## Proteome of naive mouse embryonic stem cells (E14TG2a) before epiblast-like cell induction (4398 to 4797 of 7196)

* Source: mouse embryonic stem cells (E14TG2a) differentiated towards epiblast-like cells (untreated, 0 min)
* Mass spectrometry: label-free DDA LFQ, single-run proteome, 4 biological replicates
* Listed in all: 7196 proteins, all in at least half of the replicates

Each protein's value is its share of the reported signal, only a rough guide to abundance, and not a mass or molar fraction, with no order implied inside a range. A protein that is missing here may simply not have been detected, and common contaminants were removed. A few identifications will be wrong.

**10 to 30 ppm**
* Abl2 Tyrosine-protein kinase ABL2
* Adap1 ArfGAP with dual PH domains 1
* Adck1 AarF domain-containing protein kinase 1
* Ahnak2
* Ankzf1 tRNA endonuclease ANKZF1
* Atf1 Cyclic AMP-dependent transcription factor ATF-1
* Atxn7l3b Ataxin-7-like protein 3B
* Bles03 UPF0696 protein C11orf68 homolog
* Bnip1 Vesicle transport protein SEC20
* Bphl Serine hydrolase BPHL
* Brpf1 Peregrin
* C130073F10Rik RIKEN cDNA C130073F10 gene
* Cacul1 CDK2-associated and cullin domain-containing protein 1
* Cdc25a M-phase inducer phosphatase 1
* Cdc42ep4 Cdc42 effector protein 4
* Cdyl2 Chromodomain Y-like protein 2
* Cend1 Cell cycle exit and neuronal differentiation protein 1
* Cfap36 Cilia- and flagella-associated protein 36
* Cks1b Cyclin-dependent kinases regulatory subunit 1
* Cnot4 CCR4-NOT transcription complex subunit 4
* Coq3 Ubiquinone biosynthesis O-methyltransferase, mitochondrial
* Ctsz Cathepsin Z
* Cwc25 Pre-mRNA-splicing factor CWC25 homolog
* D030056L22Rik Uncharacterized protein C9orf40 homolog
* Ddc Aromatic-L-amino-acid decarboxylase
* Dmrt1 Doublesex- and mab-3-related transcription factor 1
* Dnah1 Dynein axonemal heavy chain 1
* Eef1akmt1 EEF1A lysine methyltransferase 1
* Epha4 Ephrin type-A receptor 4
* Erlec1 Endoplasmic reticulum lectin 1
* Fastkd5 FAST kinase domain-containing protein 5, mitochondrial
* Gabpb1 GA-binding protein subunit beta-1
* Glipr2 Golgi-associated plant pathogenesis-related protein 1
* Golm2 Protein GOLM2
* Hjurp Holliday junction recognition protein
* Hmgxb3 HMG box domain containing 3
* Homer3 Homer protein homolog 3
* Hps5 BLOC-2 complex member HPS5
* Hsdl1 Inactive hydroxysteroid dehydrogenase-like protein 1
* Ibtk Inhibitor of Bruton tyrosine kinase
* Ing3 Inhibitor of growth protein 3
* Jade3 Protein Jade-3
* Jagn1 Protein jagunal homolog 1
* Jam2 Junctional adhesion molecule B
* Kdm4a Lysine-specific demethylase 4A
* Khdrbs3 KH domain-containing, RNA-binding, signal transduction-associated protein 3
* Kif14 Kinesin-like protein KIF14
* Kif1a Kinesin-like protein KIF1A
* Klc2 Kinesin light chain
* Klhl11 Kelch-like protein 11
* Klhl13 Kelch-like protein 13
* Lefty1 Left-right determination factor 1
* Lpp Lipoma-preferred partner homolog
* Lyplal1 Lysophospholipase-like protein 1
* Maob Amine oxidase [flavin-containing] B
* Map3k7 Mitogen-activated protein kinase kinase kinase 7
* Mastl Serine/threonine-protein kinase greatwall
* Mcts2 Malignant T-cell-amplified sequence 2
* Med15 Mediator of RNA polymerase II transcription subunit 15
* Med24 Mediator of RNA polymerase II transcription subunit 24
* Med28 Mediator of RNA polymerase II transcription subunit 28
* Mier1 Mesoderm induction early response protein 1
* Mkrn2 E3 ubiquitin-protein ligase makorin-2
* Mreg Melanoregulin
* Mrps21 Small ribosomal subunit protein bS21m
* Mtch1 Mitochondrial carrier homolog 1
* Myo5a Unconventional myosin-Va
* Ncaph2 Condensin-2 complex subunit H2
* Ncoa6 Nuclear receptor coactivator 6
* Nes Nestin
* Nfya Nuclear transcription factor Y subunit alpha
* Nme3 Nucleoside diphosphate kinase 3
* Nr2c2ap Nuclear receptor 2C2-associated protein
* Nudt19 Acyl-coenzyme A diphosphatase NUDT19
* Nufip1 FMR1-interacting protein NUFIP1
* Ogfod1 Prolyl 3-hydroxylase OGFOD1
* Paip2b Polyadenylate-binding protein-interacting protein 2B
* Pdcd2l Programmed cell death protein 2-like
* Pex11b Peroxisomal membrane protein 11B
* Phf10 PHD finger protein 10
* Phyh Phytanoyl-CoA dioxygenase, peroxisomal
* Pi4k2a Phosphatidylinositol 4-kinase type 2-alpha
* Pip4p2 Type 2 phosphatidylinositol 4,5-bisphosphate 4-phosphatase
* Pkp2 Plakophilin-2
* Plod1 Procollagen-lysine,2-oxoglutarate 5-dioxygenase 1
* Polrmt DNA-directed RNA polymerase, mitochondrial
* Prkacb cAMP-dependent protein kinase catalytic subunit beta
* Prkra Interferon-inducible double-stranded RNA-dependent protein kinase activator A
* Prpf18 Pre-mRNA-splicing factor 18
* Prr12 Proline-rich protein 12
* Ptcd1 Pentatricopeptide repeat-containing protein 1, mitochondrial
* Pter N-acetyltaurine hydrolase
* Ptpn12 Tyrosine-protein phosphatase non-receptor type 12
* Q6PIU9 Uncharacterized protein FLJ45252 homolog
* Q8C5K5 Uncharacterized protein CXorf38 homolog
* Rad54l2 Helicase ARIP4
* Ric8b Chaperone Ric-8B
* Rrp36 Ribosomal RNA processing protein 36 homolog
* Rsbn1l Round spermatid basic protein 1-like
* Rtf2 Replication termination factor 2
* Rufy3 Protein RUFY3
* Sdhc Succinate dehydrogenase cytochrome b560 subunit, mitochondrial
* Sh2b1 SH2B adapter protein 1
* Spart Spartin
* Stx18 Syntaxin-18
* Tapt1 Transmembrane anterior posterior transformation protein 1
* Timm17b Mitochondrial import inner membrane translocase subunit Tim17-B
* Tinf2 TERF1-interacting nuclear factor 2
* Traf4 TNF receptor-associated factor 4
* Tsc22d4 TSC22 domain family protein 4
* Tulp3 Tubby-related protein 3
* Ube4a Ubiquitin conjugation factor E4 A
* Ubr3 E3 ubiquitin-protein ligase UBR3
* Usf2 Upstream stimulatory factor 2
* Usp16 Ubiquitin carboxyl-terminal hydrolase 16
* Usp40 Ubiquitin carboxyl-terminal hydrolase 40
* Vezf1 Vascular endothelial zinc finger 1
* Vhl von Hippel-Lindau disease tumor suppressor
* Wdr44 WD repeat-containing protein 44
* Zfp141 Zinc finger protein 141
* Zfp623 Brain specific protein 5
* Zmat3 Zinc finger matrin-type protein 3
* Zyg11b Protein zyg-11 homolog B

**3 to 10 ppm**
* Abcb10 ATP-binding cassette sub-family B member 10, mitochondrial
* Actbl2 Beta-actin-like protein 2
* Adam10 Disintegrin and metalloproteinase domain-containing protein 10
* Adam17 Disintegrin and metalloproteinase domain-containing protein 17
* Agl Glycogen debranching enzyme
* Ago1 Protein argonaute-1
* Agpat2 1-acyl-sn-glycerol-3-phosphate acyltransferase beta
* Aifm2 Ferroptosis suppressor protein 1
* Ak6 Adenylate kinase isoenzyme 6
* Akap8l A-kinase anchor protein 8-like
* Akirin2 Akirin-2
* Alg1 Chitobiosyldiphosphodolichol beta-mannosyltransferase
* Angel2 Protein angel homolog 2
* Ankrd11 Ankyrin repeat domain-containing protein 11
* Ankrd50 Ankyrin repeat domain 50
* Ap1s2 AP complex subunit sigma
* Apc Adenomatous polyposis coli protein
* Arfgap3 ADP-ribosylation factor GTPase-activating protein 3
* Arhgap21 Rho GTPase-activating protein 21
* Arl15 ADP-ribosylation factor-like protein 15
* Arrb2 Beta-arrestin-2
* Atg2b Autophagy-related protein 2 homolog B
* Atg3 Ubiquitin-like-conjugating enzyme ATG3
* Atp7a Copper-transporting ATPase 1
* Atpaf2 ATP synthase mitochondrial F1 complex assembly factor 2
* Aup1 Lipid droplet-regulating VLDL assembly factor AUP1
* Bag4 BAG family molecular chaperone regulator 4
* Baz1a Bromodomain adjacent to zinc finger domain protein 1A
* Bcl10 B-cell lymphoma/leukemia 10
* Bcs1l Mitochondrial chaperone BCS1
* Bhmt2 S-methylmethionine--homocysteine S-methyltransferase BHMT2
* Bin1 Myc box-dependent-interacting protein 1
* Brca2 Breast cancer type 2 susceptibility protein homolog
* Camk2b Calcium/calmodulin-dependent protein kinase type II subunit beta
* Ccdc137 Coiled-coil domain-containing protein 137
* Ccdc50 Coiled-coil domain-containing protein 50
* Ccnl2 Cyclin-L2
* Cenpq Centromere protein Q
* Cept1 Choline/ethanolaminephosphotransferase 1
* Cetn2 Centrin-2
* Chmp2b Charged multivesicular body protein 2b
* Chmp6 Charged multivesicular body protein 6
* Cnot7 CCR4-NOT transcription complex subunit 7
* Cog8 Conserved oligomeric Golgi complex subunit 8
* Commd6 COMM domain-containing protein 6
* Coq4 Ubiquinone biosynthesis protein COQ4 homolog, mitochondrial
* Coq5 2-methoxy-6-polyprenyl-1,4-benzoquinol methylase, mitochondrial
* Cox15 Heme A synthase COX15
* Cuedc2 CUE domain-containing protein 2
* Cxadr Coxsackievirus and adenovirus receptor homolog
* Cyp4f16 Cytochrome P450 CYP4F16
* D1Pas1 Putative ATP-dependent RNA helicase Pl10
* Dda1 DET1- and DDB1-associated protein 1
* Ddhd2 Triacylglycerol hydrolase DDHD2
* Dffa DNA fragmentation factor subunit alpha
* Dhdh Trans-1,2-dihydrobenzene-1,2-diol dehydrogenase
* Dipk2a Divergent protein kinase domain 2A
* Dnase2 Deoxyribonuclease-2-alpha
* Dok1 Docking protein 1
* Dot1l Histone-lysine N-methyltransferase, H3 lysine-79 specific
* Dph2 2-(3-amino-3-carboxypropyl)histidine synthase subunit 2
* Dph6 Diphthine--ammonia ligase
* Dph7 Diphthine methyltransferase
* Dus1l tRNA-dihydrouridine(16/17) synthase [NAD(P)(+)]-like
* Dus2 tRNA-dihydrouridine(20) synthase [NAD(P)+]-like
* Eaf1 ELL-associated factor 1
* Ece2 Endothelin-converting enzyme 2
* Eif4g3 Eukaryotic translation initiation factor 4 gamma 3
* Elp6 Elongator complex protein 6
* Emc3 ER membrane protein complex subunit 3
* Eml3 Echinoderm microtubule-associated protein-like 3
* Eras GTPase ERas
* Erf ETS domain-containing transcription factor ERF
* Erlin1 Erlin-1
* Etv6 Transcription factor ETV6
* Fahd1 Oxaloacetate tautomerase FAHD1, mitochondrial
* Fahd2a Oxaloacetate tautomerase Fahd2a, mitochondrial
* Fam118a Protein FAM118A
* Fam118b Protein FAM118B
* Fat1 FAT atypical cadherin 1
* Fbxo21 F-box only protein 21
* Fdx2 Ferredoxin-2, mitochondrial
* Focad Focadhesin
* Gabpb2 GA-binding protein subunit beta-2
* Gatb Glutamyl-tRNA(Gln) amidotransferase subunit B, mitochondrial
* Gbx2 Homeobox protein GBX-2
* Gga1 ADP-ribosylation factor-binding protein GGA1
* Gli2 Zinc finger protein GLI2
* Gmeb2 Glucocorticoid modulatory element-binding protein 2
* Gne Bifunctional UDP-N-acetylglucosamine 2-epimerase/N-acetylmannosamine kinase
* Gon7 EKC/KEOPS complex subunit GON7
* Grk6 G protein-coupled receptor kinase 6
* Grtp1 Growth hormone-regulated TBC protein 1
* Gse1 Genetic suppressor element 1
* Gstm3 Glutathione S-transferase Mu 3
* Haus8 HAUS augmin-like complex subunit 8
* Hectd4 HECT domain E3 ubiquitin protein ligase 4
* Hsdl2 Hydroxysteroid dehydrogenase-like protein 2
* Hspa13 Heat shock 70 kDa protein 13
* Inpp5b Type II inositol 1,4,5-trisphosphate 5-phosphatase
* Isca1 Iron-sulfur cluster assembly 1 homolog, mitochondrial
* Itga3 Integrin alpha-3
* Kat5 Histone acetyltransferase KAT5
* Kif18b Kinesin-like protein KIF18B
* Kif24 Kinesin-like protein KIF24
* Klc3 Kinesin light chain 3
* Knl1 Outer kinetochore KNL1 complex subunit KNL1
* Kyat1 Kynurenine--oxoglutarate transaminase 1
* Lama5 Laminin subunit alpha-5
* Lars2 Probable leucine--tRNA ligase, mitochondrial
* Lcor Ligand dependent nuclear receptor corepressor
* Limk2 LIM domain kinase 2
* Lrrfip2 Leucine-rich repeat flightless-interacting protein 2
* Lsm1 U6 snRNA-associated Sm-like protein LSm1
* Lyrm4 LYR motif-containing protein 4
* Maip1 m-AAA protease-interacting protein 1, mitochondrial
* Manba Beta-mannosidase
* Map1a Microtubule-associated protein 1A
* Mau2 MAU2 chromatid cohesion factor homolog
* Mcrs1 Microspherule protein 1
* Mdm4 Protein Mdm4
* Med6 Mediator of RNA polymerase II transcription subunit 6
* Mettl13 eEF1A lysine and N-terminal methyltransferase
* Mettl14 N(6)-adenosine-methyltransferase non-catalytic subunit METTL14
* Mettl2 tRNA N(3)-cytidine methyltransferase METTL2
* Mettl5 rRNA N(6)-adenosine-methyltransferase METTL5
* Mettl6 tRNA N(3)-cytidine methyltransferase METTL6
* Mlh3 MutL homolog 3
* Mras Ras-related protein M-Ras
* Mrgbp MRG/MORF4L-binding protein
* Mrpl18 Large ribosomal subunit protein uL18m
* Mrpl27 Large ribosomal subunit protein bL27m
* Mrpl30 Large ribosomal subunit protein uL30m
* Mrpl34 Large ribosomal subunit protein bL34m
* Mrpl42 Large ribosomal subunit protein mL42
* Mrpl57 Large ribosomal subunit protein mL63
* Mrps18c Small ribosomal subunit protein bS18m
* Msra Mitochondrial peptide methionine sulfoxide reductase
* Mtfr1l Mitochondrial fission regulator 1-like
* Mtrr Methionine synthase reductase
* Mvb12a Multivesicular body subunit 12A
* Naa38 N-alpha-acetyltransferase 38, NatC auxiliary subunit
* Naga Alpha-N-acetylgalactosaminidase
* Nars2 Asparaginyl-tRNA synthetase
* Ncoa2 Nuclear receptor coactivator 2
* Ndufaf6 NADH dehydrogenase (ubiquinone) complex I, assembly factor 6
* Nfkb1 Nuclear factor NF-kappa-B p105 subunit
* Npepl1 Probable aminopeptidase NPEPL1
* Nup42 Nucleoporin NUP42
* Ocrl Inositol polyphosphate 5-phosphatase OCRL
* Odf2l Protein BCAP
* Ogfod3 2-oxoglutarate and iron-dependent oxygenase domain-containing protein 3
* Orc6 Origin recognition complex subunit 6
* Otulin Ubiquitin thioesterase otulin
* Paip2 Polyadenylate-binding protein-interacting protein 2
* Pank4 4'-phosphopantetheine phosphatase
* Papolg Poly(A) polymerase gamma
* Pcgf2 Polycomb group RING finger protein 2
* Pcyt1b Choline-phosphate cytidylyltransferase B
* Pdrg1 p53 and DNA damage-regulated protein 1
* Pdxp Chronophin
* Pex3 Peroxisomal biogenesis factor 3
* Pgm2l1 Glucose 1,6-bisphosphate synthase
* Phf14 PHD finger protein 14
* Phf20 PHD finger protein 20
* Pinx1 PIN2/TERF1-interacting telomerase inhibitor 1
* Pip4k2a Phosphatidylinositol 5-phosphate 4-kinase type-2 alpha
* Pithd1 PITH domain-containing protein 1
* Pnpo Pyridoxine-5'-phosphate oxidase
* Pofut2 GDP-fucose protein O-fucosyltransferase 2
* Polr1h DNA-directed RNA polymerase I subunit RPA12
* Polr3d DNA-directed RNA polymerase III subunit RPC4
* Polr3f DNA-directed RNA polymerase III subunit RPC6
* Pop5 Ribonuclease P/MRP protein subunit POP5
* Ppef2 Serine/threonine-protein phosphatase with EF-hands 2
* Pphln1 Periphilin-1
* Ppp2r3a 3222402P14Rik protein
* Prkd3 Serine/threonine-protein kinase D3
* Prxl2a Peroxiredoxin-like 2A
* Prxl2b Prostamide/prostaglandin F synthase
* Ptpmt1 Phosphatidylglycerophosphatase and protein-tyrosine phosphatase 1
* Pxn Paxillin
* Q5XFZ0 UPF0711 protein C18orf21 homolog
* Q922M7 Ashwin
* Rab4b Ras-related protein Rab-4B
* Rabepk Rab9 effector protein with kelch motifs
* Rabl3 Rab-like protein 3
* Rad1 Cell cycle checkpoint protein RAD1
* Rad18 E3 ubiquitin-protein ligase RAD18
* Ralgapa1 Ral GTPase-activating protein subunit alpha-1
* Rbck1 RanBP-type and C3HC4-type zinc finger-containing protein 1
* Rbis Ribosomal biogenesis factor
* Rbmx2 RNA-binding motif protein, X-linked 2
* Rc3h1 Roquin-1
* Rcc1l RCC1-like G exchanging factor-like protein
* Reep1 Receptor expression-enhancing protein 1
* Reep4 Receptor expression-enhancing protein 4
* Rer1 Protein RER1
* Rhpn2 Rhophilin-2
* Rictor Rapamycin-insensitive companion of mTOR
* Rp2 Protein XRP2
* Rpp14 Ribonuclease P protein subunit p14
* Rps6kb1 Ribosomal protein S6 kinase beta-1
* Rtel1 Regulator of telomere elongation helicase 1
* Rtn4ip1 NAD(P)H oxidoreductase RTN4IP1, mitochondrial
* Sacs Sacsin
* Scaf1 Splicing factor, arginine/serine-rich 19
* Scamp2 Secretory carrier-associated membrane protein 2
* Scd1 Acyl-CoA desaturase 1
* Sdf4 45 kDa calcium-binding protein
* Senp7 Sentrin-specific protease 7
* Sh3bp4 SH3 domain-binding protein 4
* Shcbp1 SHC SH2 domain-binding protein 1
* Sil1 Nucleotide exchange factor SIL1
* Sipa1l2 Signal-induced proliferation-associated 1-like protein 2
* Sirt6 NAD-dependent protein deacylase sirtuin-6
* Six4 Homeobox protein SIX4
* Ska1 SKA complex subunit 1
* Skp2 S-phase kinase-associated protein 2
* Slc15a1 Solute carrier family 15 member 1
* Slc25a10 Mitochondrial dicarboxylate carrier
* Slc25a15 Mitochondrial ornithine transporter 1
* Slc33a1 Acetyl-coenzyme A transporter 1
* Smad5 Mothers against decapentaplegic homolog 5
* Smg9 Nonsense-mediated mRNA decay factor SMG9
* Smug1 Single-strand selective monofunctional uracil DNA glycosylase
* Snupn Snurportin-1
* Snx16 Sorting nexin-16
* Snx9 Sorting nexin-9
* Sp2 Transcription factor Sp2
* Ston2 Stonin-2
* Stx3 Syntaxin-3
* Stx8 Syntaxin-8
* Sufu Suppressor of fused homolog
* Synj2bp Synaptojanin-2-binding protein
* Sypl1 Synaptophysin-like protein 1
* Szrd1 SUZ RNA-binding domain-containing
* Taf10 Transcription initiation factor TFIID subunit 10
* Taf12 Transcription initiation factor TFIID subunit 12
* Tasor2 Protein TASOR 2
* Tbc1d1 TBC1 domain family member 1
* Tbp TATA-box-binding protein
* Tbpl1 TATA box-binding protein-like 1
* Tcstv2b 2 cell stage variable group member 2B
* Ten1 CST complex subunit TEN1
* Tfdp1 Transcription factor Dp-1
* Tgif1 Homeobox protein TGIF1
* Tjap1 Tight junction-associated protein 1
* Tmem131 Transmembrane protein 131
* Tmem167a Protein kish-A
* Tmem41b Transmembrane protein 41B
* Tnip1 TNFAIP3-interacting protein 1
* Tnks Poly [ADP-ribose] polymerase tankyrase-1
* Tomm6 Mitochondrial import receptor subunit TOM6 homolog
* Tor1a Torsin-1A
* Trappc5 Trafficking protein particle complex subunit 5
* Tsc22d2 TSC22 domain family protein 2
* Tssc4 U5 small nuclear ribonucleoprotein TSSC4
* Ttf1 Transcription termination factor 1
* Uaca Uveal autoantigen with coiled-coil domains and ankyrin repeats
* Ubac2 Ubiquitin-associated domain-containing protein 2
* Ube2a Ubiquitin-conjugating enzyme E2 A
* Uqcc1 Ubiquinol-cytochrome c reductase complex assembly factor 1
* Uqcc2 Ubiquinol-cytochrome c reductase complex assembly factor 2
* Uqcc3 Ubiquinol-cytochrome-c reductase complex assembly factor 3
* Use1 Vesicle transport protein USE1
* Usp32 Ubiquitin carboxyl-terminal hydrolase 32
* Vps39 Vam6/Vps39-like protein
* Vrk3 Serine/threonine-protein kinase VRK3
* Washc3 WASH complex subunit 3
* Wdr37 WD repeat-containing protein 37
* Yrdc Threonylcarbamoyl-AMP synthase
* Zbtb11 Zinc finger and BTB domain-containing protein 11
* Zcchc9 Zinc finger CCHC domain-containing protein 9
* Znf346 Zinc finger protein 346
* Znf654 Zinc finger protein 654
* Zswim1 Zinc finger SWIM domain-containing protein 1